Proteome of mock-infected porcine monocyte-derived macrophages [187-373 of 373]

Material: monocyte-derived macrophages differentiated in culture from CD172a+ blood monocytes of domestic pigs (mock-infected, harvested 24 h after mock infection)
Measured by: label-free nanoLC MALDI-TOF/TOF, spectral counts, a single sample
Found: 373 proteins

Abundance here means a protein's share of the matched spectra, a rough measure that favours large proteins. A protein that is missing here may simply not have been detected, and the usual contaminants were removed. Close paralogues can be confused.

id,protein name,share (%)
ENSSSCP00000013737,ENSSSCG00000012920 coronin 1B - NCBI gene 100511677,0.17
TALDO1,Transaldolase,0.17
ENSSSCP00000013632,ENSSSCG00000012822 membrane palmitoylated protein 1 - NCBI gene 100517992,0.17
ENSSSCP00000012310,ENSSSCG00000011552 actin related protein 2/3 complex subunit 4 - NCBI gene 100155875,0.17
ENSSSCP00000011627,ENSSSCG00000010908 protein tyrosine phosphatase receptor type C - NCBI gene 100522631,0.17
ENSSSCP00000011378,ENSSSCG00000010679 eukaryotic translation initiation factor 3 subunit A - NCBI gene 100156570,0.17
ENSSSCP00000018597,ENSSSCG00000017549 prohibitin - NCBI gene 100524707,0.17
ENSSSCP00000030729,ENSSSCG00000028553 interleukin enhancer binding factor 2 - NCBI gene 100154734,0.14
ENSSSCP00000026414,ENSSSCG00000024655 prohibitin 2 - NCBI gene 100627467,0.14
ENSSSCP00000027401,ENSSSCG00000020817 ribosomal protein S16 - NCBI gene 414397,0.14
ENSSSCP00000027026,ENSSSCG00000024974 ribosomal protein L13 - NCBI gene 100628232,0.14
ENSSSCP00000026903,ENSSSCG00000022790 sorting nexin 2 - NCBI gene 100626970,0.14
ENSSSCP00000031364,ENSSSCG00000034758 pyridoxal kinase - NCBI gene 396983,0.14
ENSSSCP00000026549,ENSSSCG00000038055 coronin 1A - NCBI gene 100621483,0.14
ENSSSCP00000025588,ENSSSCG00000024752 aldehyde dehydrogenase 4 family member A1 - NCBI gene 100820830,0.14
ENSSSCP00000026357,ENSSSCG00000021067 biliverdin reductase B - NCBI gene 100625219,0.14
ENSSSCP00000024328,ENSSSCG00000022300 methionine adenosyltransferase 2A - NCBI gene 100312974,0.14
RACK1,Small ribosomal subunit protein RACK1,0.14
ENSSSCP00000022410,ENSSSCG00000027224 poly(rC) binding protein 1 - NCBI gene 100511501,0.14
ENSSSCP00000021647,ENSSSCG00000029944 fatty acid synthase - NCBI gene 397561,0.14
VDAC1,Non-selective voltage-gated ion channel VDAC1,0.14
ENSSSCP00000034755,ENSSSCG00000036501 WD repeat domain 1 - NCBI gene 100622706,0.14
ENSSSCP00000003318,ENSSSCG00000003064 ETHE1 persulfide dioxygenase - NCBI gene 106504117,0.14
ENSSSCP00000037248,ENSSSCG00000039656 ras homolog family member G - NCBI gene 100144504,0.14
RPL6,Large ribosomal subunit protein eL6,0.14
ENSSSCP00000039008,ENSSSCG00000040317 superoxide dismutase 2 - NCBI gene 100154319,0.14
ENSSSCP00000042515,ENSSSCG00000034072 of 2 Hsap:heat shock protein 90 beta family member 1 - HGNC:12028,0.14
ENSSSCP00000050515,ENSSSCG00000039071 chloride intracellular channel 1 - NCBI gene 110255330,0.14
ENSSSCP00000051116,ENSSSCG00000039390 eukaryotic translation initiation factor 3 subunit B - HGNC:3280,0.14
ENSSSCP00000051211,ENSSSCG00000038008 RNA binding motif protein 14 - NCBI gene 100625905,0.14
ENSSSCP00000057921,ENSSSCG00000032467 RAB5C member RAS oncogene family - NCBI gene 100523862,0.14
ENSSSCP00000058218,ENSSSCG00000038950 valyl-tRNA synthetase - NCBI gene 100270813,0.14
ENSSSCP00000018562,ENSSSCG00000017514 karyopherin subunit beta 1 - NCBI gene 100518449,0.14
ENSSSCP00000018460,ENSSSCG00000017421 ATP citrate lyase - NCBI gene 100125957,0.14
ENSSSCP00000024145,ENSSSCG00000033697 ribosomal protein S2 - NCBI gene 100624157,0.14
ENSSSCP00000033276,ENSSSCG00000034058 Rho GDP dissociation inhibitor alpha - NCBI gene 100529116,0.14
ENSSSCP00000050395,ENSSSCG00000033262 CD74 molecule - NCBI gene 396660,0.14
ENSSSCP00000003820,ENSSSCG00000003520 cell division cycle 42 - NCBI gene 780428,0.14
ENSSSCP00000018988,ENSSSCG00000017923 arachidonate 12-lipoxygenase 12S type - NCBI gene 100620614,0.14
ENSSSCP00000032557,ENSSSCG00000033010 AHNAK nucleoprotein - NCBI gene 106504153,0.14
ENSSSCP00000017443,ENSSSCG00000016461 zyxin - NCBI gene 100524720,0.14
ARG1,Arginase-1,0.14
ENSSSCP00000007723,ENSSSCG00000007253 microtubule associated protein RP/EB family member 1 - NCBI gene 733687,0.14
ENSSSCP00000007416,ENSSSCG00000006954 eukaryotic translation elongation factor 1 delta - NCBI gene 100737048,0.14
ENSSSCP00000006648,ENSSSCG00000006237 syndecan binding protein - NCBI gene 100151838,0.14
ENSSSCP00000006369,ENSSSCG00000005959 family with sequence similarity 49 member B - NCBI gene 100157574,0.14
ENSSSCP00000005322,ENSSSCG00000004945 ribosomal protein L4 - NCBI gene 100038029,0.14
ENSSSCP00000005025,ENSSSCG00000004666 sulfide quinone oxidoreductase - NCBI gene 100154990,0.14
ENSSSCP00000004533,ENSSSCG00000004199 erythrocyte membrane protein band 4.1 like 2 - NCBI gene 100524836,0.14
ENSSSCP00000004246,ENSSSCG00000003930 ribosomal protein S8 - NCBI gene 100516861,0.14
ENSSSCP00000008901,ENSSSCG00000008339 glutamine--fructose-6-phosphate transaminase 1 - NCBI gene 397209,0.14
ENSSSCP00000003343,ENSSSCG00000003088 apolipoprotein E - NCBI gene 397576,0.14
RPS18,Small ribosomal subunit protein uS13,0.14
ENSSSCP00000000950,ENSSSCG00000038487 thymopoietin - NCBI gene 100512350,0.14
ENSSSCP00000000729,ENSSSCG00000000684 ubiquitin specific peptidase 5 - NCBI gene 100155342,0.14
ENSSSCP00000038227,ENSSSCG00000038989 tyrosine 3-monooxygenase/tryptophan 5-monooxygenase activation protein epsilon - NCBI gene 100620600,0.14
ENSSSCP00000017242,ENSSSCG00000016275 nucleolin - NCBI gene 100737210,0.14
ENSSSCP00000016940,ENSSSCG00000015988 heterogeneous nuclear ribonucleoprotein A3 - NCBI gene 100516520,0.14
ENSSSCP00000008794,ENSSSCG00000008237 retinol saturase - NCBI gene 100519138,0.14
ENSSSCP00000004124,ENSSSCG00000003812 phosphoglucomutase 1 - NCBI gene 397566,0.14
ENSSSCP00000008931,ENSSSCG00000008368 UDP-glucose pyrophosphorylase 2 - NCBI gene 397040,0.14
ENSSSCP00000011535,ENSSSCG00000010821 glutamyl-prolyl-tRNA synthetase - NCBI gene 449526,0.14
ENSSSCP00000015844,ENSSSCG00000014924 cathepsin C - NCBI gene 100522387,0.14
ENSSSCP00000015774,ENSSSCG00000014855 ribosomal protein S3 - NCBI gene 733671,0.14
ENSSSCP00000008933,ENSSSCG00000025751 malate dehydrogenase 1 - NCBI gene 396894,0.14
ENSSSCP00000014756,ENSSSCG00000013878 6-phosphogluconolactonase - NCBI gene 100517636,0.14
ENSSSCP00000013646,ENSSSCG00000012836 adaptor related protein complex 2 subunit alpha 2 - NCBI gene 100513262,0.14
ENSSSCP00000013038,ENSSSCG00000012252 DEAD-box helicase 3 X-linked - NCBI gene 100515940,0.14
ENSSSCP00000012785,ENSSSCG00000012000 1 4-alpha-glucan branching enzyme 1 - NCBI gene 100156209,0.14
ENSSSCP00000013824,ENSSSCG00000012999 calpain 1 - NCBI gene 397027,0.14
ENSSSCP00000011139,ENSSSCG00000010450 lipase A lysosomal acid type - NCBI gene 100142668,0.14
ENSSSCP00000010408,ENSSSCG00000009746 RAN member RAS oncogene family - NCBI gene 397655,0.14
ENSSSCP00000009276,ENSSSCG00000008701 LDL receptor related protein associated protein 1 - NCBI gene 399654,0.14
ENSSSCP00000009955,ENSSSCG00000009327 high mobility group box 1 - NCBI gene 445521,0.14
ENSSSCP00000017033,ENSSSCG00000016077 heat shock protein family D (Hsp60) member 1 - NCBI gene 492279,0.14
ENSSSCP00000010555,ENSSSCG00000009888 endoplasmic reticulum protein 29 - NCBI gene 100156625,0.14
ENSSSCP00000010649,ENSSSCG00000009978 adaptor related protein complex 1 subunit beta 1 - NCBI gene 100157709,0.14
ENSSSCP00000032096,ENSSSCG00000035686 citrate synthase - NCBI gene 397519,0.1
ENSSSCP00000028612,ENSSSCG00000013638 interleukin enhancer binding factor 3 - NCBI gene 100515360,0.1
ENSSSCP00000028263,ENSSSCG00000012784 signal sequence receptor subunit 4 - NCBI gene 100523300,0.1
ENSSSCP00000028146,ENSSSCG00000025133 integrin subunit beta 2 - NCBI gene 396943,0.1
ENSSSCP00000030286,ENSSSCG00000006590 S100 calcium binding protein A8 - NCBI gene 100127488,0.1
ENSSSCP00000027111,ENSSSCG00000022048 receptor accessory protein 5 - NCBI gene 100516959,0.1
ENSSSCP00000023183,ENSSSCG00000024119 galactosidase beta 1 - NCBI gene 100624593,0.1
ENSSSCP00000026953,ENSSSCG00000037030 ribosomal protein L15 - NCBI gene 100620094,0.1
ENSSSCP00000026564,ENSSSCG00000024126 chaperonin containing TCP1 subunit 5 - NCBI gene 100627652,0.1
ENSSSCP00000026257,ENSSSCG00000027946 major vault protein - NCBI gene 100622738,0.1
ENSSSCP00000025619,ENSSSCG00000023792 small nuclear ribonucleoprotein U1 subunit 70 - NCBI gene 100628160,0.1
ENSSSCP00000027120,ENSSSCG00000024564 inner membrane mitochondrial protein - NCBI gene 100738124,0.1
ENSSSCP00000021676,ENSSSCG00000026761 chaperonin containing TCP1 subunit 8 - NCBI gene 100623886,0.1
ENSSSCP00000022604,ENSSSCG00000023998 proteasome 26S subunit non-ATPase 2 - NCBI gene 100627568,0.1
ENSSSCP00000022554,ENSSSCG00000029034 cytochrome c oxidase subunit 4 isoform 1 mitochondrial - NCBI gene 100624067,0.1
ENSSSCP00000022207,ENSSSCG00000028522 keratin 10 - NCBI gene 100519971,0.1
ENSSSCP00000022034,ENSSSCG00000020666 EH domain containing 4 - NCBI gene 100738234,0.1
CSTB,Cystatin-B,0.1
ENSSSCP00000021552,ENSSSCG00000030053 archain 1 - NCBI gene 100622860,0.1
ENSSSCP00000020307,ENSSSCG00000030415 dipeptidyl peptidase 3 - NCBI gene 100519350,0.1
ENSSSCP00000019602,ENSSSCG00000025928 ribosomal protein L18 - NCBI gene 100738912,0.1
ENSSSCP00000019494,ENSSSCG00000023715 glucosamine (N-acetyl)-6-sulfatase - NCBI gene 100623722,0.1
ENSSSCP00000018680,ENSSSCG00000017626 serine and arginine rich splicing factor 1 - NCBI gene 654327,0.1
ENSSSCP00000035465,ENSSSCG00000039582 proteasome subunit alpha 2 - NCBI gene 100620420,0.1
ENSSSCP00000018561,ENSSSCG00000017513 aminopeptidase puromycin sensitive - NCBI gene 414413,0.1
ENSSSCP00000032195.SP,ENSSSCG00000035684 transmembrane p24 trafficking protein 10 - NCBI gene 100158015,0.1
ENSSSCP00000007389,ENSSSCG00000006930 SH3 domain containing GRB2 like endophilin B1 - NCBI gene 100316852,0.1
ENSSSCP00000036956,ENSSSCG00000040912 sorting nexin 6 - NCBI gene 100154775,0.1
ENSSSCP00000034801,ENSSSCG00000038300 aldolase fructose-bisphosphate B - NCBI gene 100515523,0.1
ENSSSCP00000018229,ENSSSCG00000017206 growth factor receptor bound protein 2 - NCBI gene 100192436,0.1
ENSSSCP00000036808,ENSSSCG00000006153 fatty acid binding protein 5 - NCBI gene 574074,0.1
ENSSSCP00000019022,ENSSSCG00000017956 CD68 molecule - NCBI gene 103158530,0.1
ENSSSCP00000012901,ENSSSCG00000012119 thymosin beta 4 X-linked - NCBI gene 733606,0.1
ENSSSCP00000012823,ENSSSCG00000012042 ATP synthase peripheral stalk subunit OSCP - NCBI gene 733678,0.1
ENSSSCP00000011995,ENSSSCG00000011250 acetyl-CoA acyltransferase 1 - NCBI gene 100515577,0.1
ENSSSCP00000009623,ENSSSCG00000009019 ribosomal protein S3A - NCBI gene 414390,0.1
ENSSSCP00000009139,ENSSSCG00000008573 RAB10 member RAS oncogene family - NCBI gene 100526104,0.1
ENSSSCP00000007654,ENSSSCG00000007188 FKBP prolyl isomerase 1A - NCBI gene 654323,0.1
ENSSSCP00000007238,ENSSSCG00000006785 RAP1A member of RAS oncogene family - NCBI gene 100153199,0.1
ENSSSCP00000003670,ENSSSCG00000003385 Parkinsonism associated deglycase - NCBI gene 780404,0.1
ENSSSCP00000005172,ENSSSCG00000004803 actin alpha cardiac muscle 1 - NCBI gene 100152267,0.1
ENSSSCP00000037051,ENSSSCG00000033672 histone cluster 1 H1 family member e - HGNC:4718,0.1
ENSSSCP00000058152,ENSSSCG00000027257 proteasome subunit beta 1 - NCBI gene 100621969,0.1
ENSSSCP00000055487,ENSSSCG00000031370 ribosomal protein S14 - NCBI gene 110259542,0.1
ENSSSCP00000052582,ENSSSCG00000034448 ribosomal protein L13a - NCBI gene 780432,0.1
ENSSSCP00000052080,ENSSSCG00000014292 zinc finger CCHC-type containing 10 - NCBI gene 100524672,0.1
ENSSSCP00000044272,ENSSSCG00000037645 coactosin like F-actin binding protein 1 - NCBI gene 100621773,0.1
ENSSSCP00000043100,ENSSSCG00000032010 ribonuclease/angiogenin inhibitor 1 - NCBI gene 445517,0.1
ENSSSCP00000042853,ENSSSCG00000033727 glutathione peroxidase 1 - NCBI gene 397403,0.1
ENSSSCP00000042588,ENSSSCG00000015214 STT3 oligosaccharyltransferase complex catalytic subunit A - NCBI gene 100511525,0.1
ENSSSCP00000042385,ENSSSCG00000035218 adenosine deaminase 2 - NCBI gene 397079,0.1
ENSSSCP00000040384,ENSSSCG00000040642 LIM and SH3 protein 1 - NCBI gene 110256017,0.1
ENSSSCP00000037103,ENSSSCG00000035768 ribosomal protein S15a - NCBI gene 100626041,0.1
ENSSSCP00000018556,ENSSSCG00000017509 ribosomal protein L19 - NCBI gene 396989,0.1
ENSSSCP00000001103,ENSSSCG00000034986 of 1 Hsap:histone cluster 1 H3 family member e - HGNC:4769,0.1
ENSSSCP00000017999,ENSSSCG00000016989 ribosomal protein L26 like 1 - NCBI gene 100216316,0.1
ENSSSCP00000003775,ENSSSCG00000003477 NECAP endocytosis associated 2 - NCBI gene 100523442,0.1
ENSSSCP00000008215,ENSSSCG00000039962 heat shock protein family B (small) member 1 - NCBI gene 493184,0.1
ENSSSCP00000007780,ENSSSCG00000007306 copine 1 - NCBI gene 100233174,0.1
ENSSSCP00000007417,ENSSSCG00000006955 gasdermin D - NCBI gene 100515607,0.1
ENSSSCP00000006947,ENSSSCG00000006520 secretory carrier membrane protein 3 - NCBI gene 100152731,0.1
ENSSSCP00000006809,ENSSSCG00000006386 coatomer protein complex subunit alpha - NCBI gene 100157296,0.1
ENSSSCP00000006644,ENSSSCG00000006232 RAB2A member RAS oncogene family - NCBI gene 100151822,0.1
ENSSSCP00000005903,ENSSSCG00000005507 proteasome 26S subunit non-ATPase 5 - NCBI gene 100155007,0.1
ENSSSCP00000004733,ENSSSCG00000004385 sorting nexin 3 - NCBI gene 100627262,0.1
ENSSSCP00000004639,ENSSSCG00000004294 synaptotagmin binding cytoplasmic RNA interacting protein - NCBI gene 100154370,0.1
ENSSSCP00000004370,ENSSSCG00000004044 insulin like growth factor 2 receptor - NCBI gene 397214,0.1
ENSSSCP00000004014,ENSSSCG00000003707 NPC intracellular cholesterol transporter 1 - NCBI gene 397591,0.1
ENSSSCP00000003378,ENSSSCG00000003120 NSF attachment protein alpha - NCBI gene 100515953,0.1
ENSSSCP00000008922,ENSSSCG00000008359 RAB1A member RAS oncogene family - NCBI gene 595116,0.1
NPC2,NPC intracellular cholesterol transporter 2,0.1
ENSSSCP00000002505,ENSSSCG00000002307 ERH mRNA splicing and mitosis factor - NCBI gene 100152505,0.1
ENSSSCP00000002068,ENSSSCG00000001892 secretory carrier membrane protein 2 - NCBI gene 100154517,0.1
ENSSSCP00000001683,ENSSSCG00000001549 FKBP prolyl isomerase 5 - NCBI gene 100155423,0.1
ENSSSCP00000001580,ENSSSCG00000026951 proteasome subunit beta 8 - NCBI gene 396975,0.1
ENSSSCP00000000553,ENSSSCG00000000522 nucleosome assembly protein 1 like 1 - NCBI gene 100524086,0.1
ENSSSCP00000000402,ENSSSCG00000039795 myosin light chain 6 - NCBI gene 396807,0.1
ENSSSCP00000000040,ENSSSCG00000000038 NADH-cytochrome b5 reductase 3-like - NCBI gene 100524254,0.1
EIF4A3,Eukaryotic initiation factor 4A-III,0.1
LDHB,L-lactate dehydrogenase B chain,0.1
ENSSSCP00000037850,ENSSSCG00000037046 tubulin beta 4B class IVb - NCBI gene 100516352,0.1
ENSSSCP00000008332,ENSSSCG00000007803 Tu translation elongation factor mitochondrial - NCBI gene 100516488,0.1
ENSSSCP00000008941,ENSSSCG00000008377 chaperonin containing TCP1 subunit 4 - NCBI gene 100521551,0.1
ENSSSCP00000017885,ENSSSCG00000016877 nicotinamide nucleotide transhydrogenase - NCBI gene 100526144,0.1
AZU1,Azurocidin,0.1
ENSSSCP00000017746,ENSSSCG00000016756 biliverdin reductase A - NCBI gene 100515289,0.1
ENSSSCP00000017010,ENSSSCG00000016057 signal transducer and activator of transcription 1 - NCBI gene 396655,0.1
ENSSSCP00000015820,ENSSSCG00000014899 prolylcarboxypeptidase - NCBI gene 100515678,0.1
ENSSSCP00000015286,ENSSSCG00000014369 CD14 molecule - NCBI gene 100037938,0.1
ENSSSCP00000015218,ENSSSCG00000014307 H2A histone family member Y - NCBI gene 100512769,0.1
PPP2CA,Serine/threonine-protein phosphatase 2A catalytic subunit alpha isoform,0.1
ENSSSCP00000015156,ENSSSCG00000014248 lamin B1 - NCBI gene 100513342,0.1
ENSSSCP00000014601,ENSSSCG00000013731 deoxyribonuclease 2 lysosomal - NCBI gene 397398,0.1
ACP5,Tartrate-resistant acid phosphatase type 5,0.1
ENSSSCP00000014458,ENSSSCG00000013604 myosin IF - NCBI gene 100517998,0.1
ENSSSCP00000014455,ENSSSCG00000013602 heterogeneous nuclear ribonucleoprotein M - NCBI gene 100514153,0.1
ENSSSCP00000014130,ENSSSCG00000013297 CD44 molecule (Indian blood group) - NCBI gene 100525150,0.1
ENSSSCP00000009757,ENSSSCG00000009150 hydroxyacyl-CoA dehydrogenase - NCBI gene 397604,0.1
ENSSSCP00000013894,ENSSSCG00000013064 eukaryotic translation elongation factor 1 gamma - NCBI gene 397022,0.1
ENSSSCP00000013601,ENSSSCG00000012792 renin binding protein - NCBI gene 396934,0.1
ENSSSCP00000013201,ENSSSCG00000012405 ribosomal protein S4 X-linked - NCBI gene 397611,0.1
ENSSSCP00000012658,ENSSSCG00000011884 hematopoietic cell-specific Lyn substrate 1 - NCBI gene 100521992,0.1
ENSSSCP00000012526,ENSSSCG00000011755 neutral cholesterol ester hydrolase 1 - NCBI gene 100154209,0.1
ENSSSCP00000012187,ENSSSCG00000011435 toll like receptor 9 - NCBI gene 397007,0.1
ENSSSCP00000012018,ENSSSCG00000011272 ribosomal protein L14 - NCBI gene 100037994,0.1
ENSSSCP00000012012,ENSSSCG00000037236 ribosomal protein SA - NCBI gene 641351,0.1
ENSSSCP00000011381,ENSSSCG00000010682 peroxiredoxin 3 - NCBI gene 100154143,0.1
ENSSSCP00000010343,ENSSSCG00000009684 methionine sulfoxide reductase A - NCBI gene 100152960,0.1
ENSSSCP00000010202,ENSSSCG00000009555 lysosomal associated membrane protein 1 - NCBI gene 494565,0.1
ENSSSCP00000051926,ENSSSCG00000036293 serine and arginine rich splicing factor 10 - NCBI gene 100625186,0.1